# PF3D7_1021400, Transmembrane 9 superfamily member, Plasmodium falciparum

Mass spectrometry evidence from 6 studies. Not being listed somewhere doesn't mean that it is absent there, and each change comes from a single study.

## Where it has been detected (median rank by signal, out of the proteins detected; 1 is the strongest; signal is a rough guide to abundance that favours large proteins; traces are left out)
- asexual blood stage (Plasmodium falciparum with Homo sapiens); rank 860 of 5900 (1 study)
- cultured cells; rank 1000 of 3800 (2 studies, 990 to 1000)
- gametocytes; rank 980 of 3300 (2 studies, 330 to 1600)
- stage V gametocytes; rank 1200 of 2300 (1 study)

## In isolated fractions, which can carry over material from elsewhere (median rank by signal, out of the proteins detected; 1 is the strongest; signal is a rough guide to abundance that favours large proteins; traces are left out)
- gametocytes, 35-45% sucrose fraction; rank 450 of 1700 (1 study)
- gametocytes, 45-60% sucrose fraction; rank 500 of 1700 (1 study)